**Rattus norvegicus Zinc finger CCCH domain-containing protein 18 (Zc3h18)**

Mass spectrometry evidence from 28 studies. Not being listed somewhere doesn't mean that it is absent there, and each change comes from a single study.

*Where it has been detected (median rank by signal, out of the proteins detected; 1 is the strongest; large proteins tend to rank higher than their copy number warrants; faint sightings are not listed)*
* R28 cells	#640 of 4200 (1 study)
* INS-1 832/13 cells	#1200 of 3200 (1 study)
* spermatocytes	#1500 of 4300 (1 study)
* spermatids	#1500 of 4200 (1 study)
* heart primordium	#2300 of 7200 (1 study)
* liver	#2100 of 5200 (2 studies, 1100 to 3200)
* neurointermediate lobe of pituitary	#2600 of 7400 (2 studies, 1700 to 3400)
* spleen	#1600 of 2600 (1 study)
* primitive heart tube	#2800 of 7100 (1 study)
* Sertoli cells	#2300 of 4400 (1 study)
* thymus	#2100 of 3800 (1 study)
* heart	#2900 of 6500 (2 studies, 2900 to 3000)
* atrial cardiomyocytes	#2400 of 4400 (1 study)
* medial amygdala	#2500 of 4500 (1 study)
* INS-1 cells	#2700 of 5000 (1 study)
* glomerulus	#3100 of 6200 (1 study)
* bone marrow mesenchymal stromal cells	#3400 of 7300 (1 study)
* cardiomyocytes	#2800 of 4800 (2 studies, 2500 to 3100)
* cultured neuronal cells	#3400 of 6300 (1 study)
* kidney	#3900 of 7600 (2 studies, 3700 to 4200)
* NR8383 cells	#3500 of 6000 (1 study)
* cortical neurons	#3100 of 4700 (1 study)
* cerebellar white matter	#3300 of 4900 (1 study)
* INS-1E cells	#4800 of 10000 (1 study)
* hippocampus	#4500 of 8500 (2 studies, 4200 to 4900)
* kidney tubules	#3800 of 5900 (1 study)

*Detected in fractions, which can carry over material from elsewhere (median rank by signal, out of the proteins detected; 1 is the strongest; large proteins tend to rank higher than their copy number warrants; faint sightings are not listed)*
* INS-1E cells, nucleus	#790 of 9300 (1 study)

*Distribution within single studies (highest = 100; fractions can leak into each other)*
* fractions of INS-1E cells: nucleus 100, whole 4, membranes 2, cytoplasm 1

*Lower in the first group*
* Tbx18 transduction vs GFP transduction — neonatal rat ventricular myocytes in culture — 1.5× (n=5)

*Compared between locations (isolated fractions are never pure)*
* cytoplasm vs total lysate — Rattus norvegicus INS-1E cells — 7.3× lower (n=3)
* membrane fraction vs total lysate — Rattus norvegicus INS-1E cells — 2.1× lower (n=3)
* nucleus vs total lysate — Rattus norvegicus INS-1E cells — 19× higher (n=3)
* tubules vs glomeruli, after ex vivo perifusion — Rattus norvegicus — 2.3× lower (n=3)

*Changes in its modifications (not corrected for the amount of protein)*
* S527 phosphorylation (Q6TQE1): hyperosmotic stress vs untreated — differentiated rat L6 myotubes — 3.2× lower (n=3)
* S529 phosphorylation (Q6TQE1): hyperosmotic stress vs untreated — differentiated rat L6 myotubes — 3× lower (n=3)
* S837 phosphorylation (Q6TQE1): aripiprazole vs untreated — differentiated rat L6 myotubes — 14× lower (n=4)
* S851 phosphorylation (Q6TQE1): hyperosmotic stress vs untreated — differentiated rat L6 myotubes — 1.8× lower (n=3)